**IPI1 (Pre-rRNA-processing protein IPI1), Saccharomyces cerevisiae**

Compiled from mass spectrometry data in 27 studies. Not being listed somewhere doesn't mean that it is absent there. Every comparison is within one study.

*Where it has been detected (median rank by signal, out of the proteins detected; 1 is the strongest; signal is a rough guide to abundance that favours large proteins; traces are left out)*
• cultured cells	rank 2000 of 3800 (21 studies, middle half 1600 to 2500)

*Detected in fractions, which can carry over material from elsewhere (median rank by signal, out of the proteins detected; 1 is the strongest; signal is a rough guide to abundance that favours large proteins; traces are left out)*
• cultured cells, 78,000 g pellet	rank 580 of 2800 (1 study)

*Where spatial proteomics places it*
• nucleus	yeast cells

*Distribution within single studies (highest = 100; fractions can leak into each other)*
• fractions of cultured cells: crude membranes 100, carbonate-washed membranes 100, ER membranes, Rtn1 immunoisolation 58, whole 48
• fractions of cultured cells: 78,000 g pellet 100, 24,000 g pellet 36, cytosol 22, 1,000 g pellet 22, down to 3,000 g pellet 14

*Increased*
• Zeocin vs untreated, in wild-type cells, in chromatin fraction of alpha-factor G1-arrested Saccharomyces cerevisiae cells: 1.5-fold (n=3)
• 30 min recovery vs YPE growth, wild type, in Saccharomyces cerevisiae cells: 1.5-fold (n=3)
• 2 h recovery vs YPE growth, wild type, in Saccharomyces cerevisiae cells: 2.2-fold (n=3)

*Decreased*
• tunicamycin (4 h) vs untreated, in wild-type Saccharomyces cerevisiae cells grown in SCD medium: 1.9-fold (n=4)
• ethanol vs glucose as carbon source, wild type, in Saccharomyces cerevisiae cells: 1.9-fold (n=4)

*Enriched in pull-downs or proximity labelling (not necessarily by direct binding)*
• His-Hsc82 pull-down vs untagged strain pull-down, in cobalt-affinity pull-downs from UV-irradiated Saccharomyces cerevisiae W303 cells: 4.2-fold (n=3)

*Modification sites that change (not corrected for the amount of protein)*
• S35 phosphorylation (P38803): rapamycin for 1 h vs untreated, in npr1 deletion cells, in Saccharomyces cerevisiae cells grown in synthetic dextrose complete medium: 2.1-fold lower (n=3)
• S35 phosphorylation (P38803): nitrogen starvation vs exponential growth, wild type, in Saccharomyces cerevisiae wild-type cells grown in synthetic dextrose complete medium: 3.1-fold lower (n=6)